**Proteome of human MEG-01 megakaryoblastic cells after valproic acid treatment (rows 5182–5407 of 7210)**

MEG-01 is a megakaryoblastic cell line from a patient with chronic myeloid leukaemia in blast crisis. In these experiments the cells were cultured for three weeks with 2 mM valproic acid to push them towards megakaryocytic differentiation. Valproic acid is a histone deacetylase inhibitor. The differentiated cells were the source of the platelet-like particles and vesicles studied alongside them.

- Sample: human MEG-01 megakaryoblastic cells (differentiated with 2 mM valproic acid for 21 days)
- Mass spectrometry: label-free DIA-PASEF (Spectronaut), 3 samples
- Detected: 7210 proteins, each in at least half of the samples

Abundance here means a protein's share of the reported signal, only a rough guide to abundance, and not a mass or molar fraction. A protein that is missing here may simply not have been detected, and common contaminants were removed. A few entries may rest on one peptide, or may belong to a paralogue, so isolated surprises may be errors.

{"Symbol": "ZNHIT2", "Share (ppm)": 11}
{"Symbol": "NCAM1", "Share (ppm)": 11}
{"Symbol": "CSTF2T", "Share (ppm)": 11}
{"Symbol": "MED15", "Share (ppm)": 11}
{"Symbol": "CCDC174", "Share (ppm)": 11}
{"Symbol": "GDPGP1", "Share (ppm)": 11}
{"Symbol": "CDK8", "Share (ppm)": 11}
{"Symbol": "FBXO30", "Share (ppm)": 11}
{"Symbol": "PPP1R16B", "Share (ppm)": 11}
{"Symbol": "ORC2", "Share (ppm)": 11}
{"Symbol": "TMEM14C", "Share (ppm)": 11}
{"Symbol": "PARL", "Share (ppm)": 11}
{"Symbol": "SMARCAL1", "Share (ppm)": 11}
{"Symbol": "RAD51AP1", "Share (ppm)": 11}
{"Symbol": "MAP3K3", "Share (ppm)": 11}
{"Symbol": "CMC1", "Share (ppm)": 11}
{"Symbol": "ZNF250", "Share (ppm)": 11}
{"Symbol": "NAXD", "Share (ppm)": 11}
{"Symbol": "GOLM1", "Share (ppm)": 11}
{"Symbol": "TOR1B", "Share (ppm)": 11}
{"Symbol": "MAPKBP1", "Share (ppm)": 11}
{"Symbol": "CCDC71L", "Share (ppm)": 11}
{"Symbol": "ANAPC2", "Share (ppm)": 11}
{"Symbol": "UBE2H", "Share (ppm)": 11}
{"Symbol": "CALCOCO2", "Share (ppm)": 11}
{"Symbol": "NARF", "Share (ppm)": 11}
{"Symbol": "DUSP12", "Share (ppm)": 11}
{"Symbol": "PHAF1", "Share (ppm)": 11}
{"Symbol": "COMMD4", "Share (ppm)": 11}
{"Symbol": "NAA20", "Share (ppm)": 11}
{"Symbol": "TMEM9", "Share (ppm)": 11}
{"Symbol": "CPEB4", "Share (ppm)": 11}
{"Symbol": "ZFP92", "Share (ppm)": 11}
{"Symbol": "CRACD", "Share (ppm)": 11}
{"Symbol": "SMCR8", "Share (ppm)": 11}
{"Symbol": "TIAM1", "Share (ppm)": 11}
{"Symbol": "PARP12", "Share (ppm)": 11}
{"Symbol": "MRPL32", "Share (ppm)": 11}
{"Symbol": "SLC43A1", "Share (ppm)": 11}
{"Symbol": "C1orf174", "Share (ppm)": 11}
{"Symbol": "PRAME", "Share (ppm)": 11}
{"Symbol": "ZFYVE16", "Share (ppm)": 11}
{"Symbol": "SLC39A14", "Share (ppm)": 11}
{"Symbol": "C5orf24", "Share (ppm)": 11}
{"Symbol": "TM9SF1", "Share (ppm)": 11}
{"Symbol": "EXPH5", "Share (ppm)": 11}
{"Symbol": "TADA2B", "Share (ppm)": 11}
{"Symbol": "PGGT1B", "Share (ppm)": 11}
{"Symbol": "SPATS2", "Share (ppm)": 10}
{"Symbol": "CYB561D2", "Share (ppm)": 10}
{"Symbol": "IRF9", "Share (ppm)": 10}
{"Symbol": "DNPH1", "Share (ppm)": 10}
{"Symbol": "MPV17", "Share (ppm)": 10}
{"Symbol": "PLEKHA2", "Share (ppm)": 10}
{"Symbol": "CNN3", "Share (ppm)": 10}
{"Symbol": "GTF2H1", "Share (ppm)": 10}
{"Symbol": "LRRC41", "Share (ppm)": 10}
{"Symbol": "RIPK2", "Share (ppm)": 10}
{"Symbol": "EIF2AK3", "Share (ppm)": 10}
{"Symbol": "SLC38A5", "Share (ppm)": 10}
{"Symbol": "RSRC1", "Share (ppm)": 10}
{"Symbol": "TPRKB", "Share (ppm)": 10}
{"Symbol": "MRPL18", "Share (ppm)": 10}
{"Symbol": "NSD3", "Share (ppm)": 10}
{"Symbol": "TRADD", "Share (ppm)": 10}
{"Symbol": "ITM2C", "Share (ppm)": 10}
{"Symbol": "ZNHIT6", "Share (ppm)": 10}
{"Symbol": "SYVN1", "Share (ppm)": 10}
{"Symbol": "ERF", "Share (ppm)": 10}
{"Symbol": "MAN2A2", "Share (ppm)": 10}
{"Symbol": "ANTXR1", "Share (ppm)": 10}
{"Symbol": "NRM", "Share (ppm)": 10}
{"Symbol": "MED24", "Share (ppm)": 10}
{"Symbol": "PRPF38B", "Share (ppm)": 10}
{"Symbol": "GRAMD2B", "Share (ppm)": 10}
{"Symbol": "PLD6", "Share (ppm)": 10}
{"Symbol": "DYNLT1", "Share (ppm)": 10}
{"Symbol": "AFMID", "Share (ppm)": 10}
{"Symbol": "STBD1", "Share (ppm)": 10}
{"Symbol": "SMAD5", "Share (ppm)": 10}
{"Symbol": "LGALSL", "Share (ppm)": 10}
{"Symbol": "DMXL2", "Share (ppm)": 10}
{"Symbol": "PEX1", "Share (ppm)": 10}
{"Symbol": "BET1L", "Share (ppm)": 10}
{"Symbol": "TMF1", "Share (ppm)": 10}
{"Symbol": "MAP2K7", "Share (ppm)": 10}
{"Symbol": "TBC1D1", "Share (ppm)": 10}
{"Symbol": "PREPL", "Share (ppm)": 10}
{"Symbol": "RAB12", "Share (ppm)": 10}
{"Symbol": "MFSD6", "Share (ppm)": 10}
{"Symbol": "TMCC3", "Share (ppm)": 10}
{"Symbol": "INO80", "Share (ppm)": 10}
{"Symbol": "GGA2", "Share (ppm)": 10}
{"Symbol": "TRIM5", "Share (ppm)": 10}
{"Symbol": "AKT2", "Share (ppm)": 10}
{"Symbol": "GPR180", "Share (ppm)": 10}
{"Symbol": "SCARF1", "Share (ppm)": 10}
{"Symbol": "SLC39A3", "Share (ppm)": 10}
{"Symbol": "PHPT1", "Share (ppm)": 10}
{"Symbol": "FGD3", "Share (ppm)": 10}
{"Symbol": "CDC26", "Share (ppm)": 10}
{"Symbol": "BOLA3", "Share (ppm)": 10}
{"Symbol": "OSBPL7", "Share (ppm)": 10}
{"Symbol": "ANKRD13A", "Share (ppm)": 10}
{"Symbol": "LRIF1", "Share (ppm)": 10}
{"Symbol": "PDCD2", "Share (ppm)": 10}
{"Symbol": "PTGFRN", "Share (ppm)": 10}
{"Symbol": "TBC1D2B", "Share (ppm)": 10}
{"Symbol": "HMBOX1", "Share (ppm)": 10}
{"Symbol": "NES", "Share (ppm)": 10}
{"Symbol": "TDG", "Share (ppm)": 10}
{"Symbol": "FTSJ1", "Share (ppm)": 10}
{"Symbol": "MPHOSPH6", "Share (ppm)": 10}
{"Symbol": "CTU1", "Share (ppm)": 10}
{"Symbol": "PON3", "Share (ppm)": 10}
{"Symbol": "MAPK8IP3", "Share (ppm)": 10}
{"Symbol": "WDFY2", "Share (ppm)": 10}
{"Symbol": "RLIG1", "Share (ppm)": 10}
{"Symbol": "GSTZ1", "Share (ppm)": 10}
{"Symbol": "OXNAD1", "Share (ppm)": 10}
{"Symbol": "RAB2B", "Share (ppm)": 10}
{"Symbol": "IFIT5", "Share (ppm)": 10}
{"Symbol": "KMT2A", "Share (ppm)": 10}
{"Symbol": "EIF4E3", "Share (ppm)": 10}
{"Symbol": "ARID2", "Share (ppm)": 10}
{"Symbol": "TRRAP", "Share (ppm)": 10}
{"Symbol": "STRIP2", "Share (ppm)": 10}
{"Symbol": "PRPF39", "Share (ppm)": 9.9}
{"Symbol": "SLC38A2", "Share (ppm)": 9.9}
{"Symbol": "MT-CYB", "Share (ppm)": 9.9}
{"Symbol": "GXYLT1", "Share (ppm)": 9.9}
{"Symbol": "KDM5C", "Share (ppm)": 9.9}
{"Symbol": "MSH2", "Share (ppm)": 9.9}
{"Symbol": "ARHGAP27", "Share (ppm)": 9.9}
{"Symbol": "MANEA", "Share (ppm)": 9.9}
{"Symbol": "FBXW11", "Share (ppm)": 9.9}
{"Symbol": "KIF4A", "Share (ppm)": 9.9}
{"Symbol": "DDX51", "Share (ppm)": 9.9}
{"Symbol": "MICOS13", "Share (ppm)": 9.9}
{"Symbol": "BLOC1S5", "Share (ppm)": 9.9}
{"Symbol": "S100A9", "Share (ppm)": 9.9}
{"Symbol": "MAPDA", "Share (ppm)": 9.9}
{"Symbol": "KEL", "Share (ppm)": 9.9}
{"Symbol": "GNB5", "Share (ppm)": 9.9}
{"Symbol": "CETN2", "Share (ppm)": 9.9}
{"Symbol": "ING1", "Share (ppm)": 9.9}
{"Symbol": "ZFP91", "Share (ppm)": 9.8}
{"Symbol": "MGRN1", "Share (ppm)": 9.8}
{"Symbol": "ZCCHC9", "Share (ppm)": 9.8}
{"Symbol": "BCAS3", "Share (ppm)": 9.8}
{"Symbol": "CLCN6", "Share (ppm)": 9.8}
{"Symbol": "ZC3H7A", "Share (ppm)": 9.8}
{"Symbol": "LMBRD1", "Share (ppm)": 9.8}
{"Symbol": "DDX55", "Share (ppm)": 9.8}
{"Symbol": "SGPP1", "Share (ppm)": 9.8}
{"Symbol": "COA4", "Share (ppm)": 9.8}
{"Symbol": "TSC2", "Share (ppm)": 9.8}
{"Symbol": "RSRC2", "Share (ppm)": 9.8}
{"Symbol": "GRAMD1A", "Share (ppm)": 9.8}
{"Symbol": "TPRG1L", "Share (ppm)": 9.8}
{"Symbol": "RRM1", "Share (ppm)": 9.8}
{"Symbol": "DCAF1", "Share (ppm)": 9.8}
{"Symbol": "EP300", "Share (ppm)": 9.8}
{"Symbol": "GCSH", "Share (ppm)": 9.8}
{"Symbol": "LRRC14", "Share (ppm)": 9.8}
{"Symbol": "SPPL2A", "Share (ppm)": 9.8}
{"Symbol": "CBX6", "Share (ppm)": 9.8}
{"Symbol": "ARAF", "Share (ppm)": 9.7}
{"Symbol": "FCGRT", "Share (ppm)": 9.7}
{"Symbol": "PGS1", "Share (ppm)": 9.7}
{"Symbol": "USP6NL", "Share (ppm)": 9.7}
{"Symbol": "HACL1", "Share (ppm)": 9.7}
{"Symbol": "RPP38", "Share (ppm)": 9.7}
{"Symbol": "ABCB6", "Share (ppm)": 9.7}
{"Symbol": "ASPSCR1", "Share (ppm)": 9.7}
{"Symbol": "ZNF444", "Share (ppm)": 9.7}
{"Symbol": "MAP2K6", "Share (ppm)": 9.7}
{"Symbol": "POLD2", "Share (ppm)": 9.7}
{"Symbol": "DNASE1L1", "Share (ppm)": 9.7}
{"Symbol": "INTS10", "Share (ppm)": 9.7}
{"Symbol": "IGHV3-38", "Share (ppm)": 9.7}
{"Symbol": "MKRN1", "Share (ppm)": 9.7}
{"Symbol": "MIF4GD", "Share (ppm)": 9.6}
{"Symbol": "TBC1D2", "Share (ppm)": 9.6}
{"Symbol": "UBIAD1", "Share (ppm)": 9.6}
{"Symbol": "AFF4", "Share (ppm)": 9.6}
{"Symbol": "CRYL1", "Share (ppm)": 9.6}
{"Symbol": "YIF1A", "Share (ppm)": 9.6}
{"Symbol": "SAP30", "Share (ppm)": 9.6}
{"Symbol": "MALSU1", "Share (ppm)": 9.6}
{"Symbol": "TMEM135", "Share (ppm)": 9.6}
{"Symbol": "ZNF479", "Share (ppm)": 9.6}
{"Symbol": "ZNG1B/ZNG1A", "Share (ppm)": 9.6}
{"Symbol": "HERC1", "Share (ppm)": 9.6}
{"Symbol": "RSBN1", "Share (ppm)": 9.6}
{"Symbol": "VPS53", "Share (ppm)": 9.6}
{"Symbol": "TYW5", "Share (ppm)": 9.6}
{"Symbol": "QSOX2", "Share (ppm)": 9.6}
{"Symbol": "HOMER3", "Share (ppm)": 9.6}
{"Symbol": "WDR83", "Share (ppm)": 9.6}
{"Symbol": "LIPT2", "Share (ppm)": 9.6}
{"Symbol": "GPR108", "Share (ppm)": 9.6}
{"Symbol": "PBX3", "Share (ppm)": 9.6}
{"Symbol": "NAGLU", "Share (ppm)": 9.6}
{"Symbol": "LAGE3", "Share (ppm)": 9.6}
{"Symbol": "SUN1", "Share (ppm)": 9.6}
{"Symbol": "LAMB2", "Share (ppm)": 9.6}
{"Symbol": "NOL8", "Share (ppm)": 9.5}
{"Symbol": "PRORP", "Share (ppm)": 9.5}
{"Symbol": "PHIP", "Share (ppm)": 9.5}
{"Symbol": "ALPL", "Share (ppm)": 9.5}
{"Symbol": "C2CD5", "Share (ppm)": 9.5}
{"Symbol": "TMEM128", "Share (ppm)": 9.5}
{"Symbol": "POLD3", "Share (ppm)": 9.5}
{"Symbol": "IGLV9-49", "Share (ppm)": 9.5}
{"Symbol": "NCKAP5L", "Share (ppm)": 9.5}
{"Symbol": "YEATS2", "Share (ppm)": 9.5}
{"Symbol": "PHF1", "Share (ppm)": 9.5}
{"Symbol": "ZC3H7B", "Share (ppm)": 9.5}
{"Symbol": "ZNF629", "Share (ppm)": 9.4}
{"Symbol": "WDTC1", "Share (ppm)": 9.4}
{"Symbol": "NUBPL", "Share (ppm)": 9.4}
{"Symbol": "MAST4", "Share (ppm)": 9.4}
{"Symbol": "MAP3K7", "Share (ppm)": 9.4}
{"Symbol": "LIMD2", "Share (ppm)": 9.4}
{"Symbol": "VAMP4", "Share (ppm)": 9.4}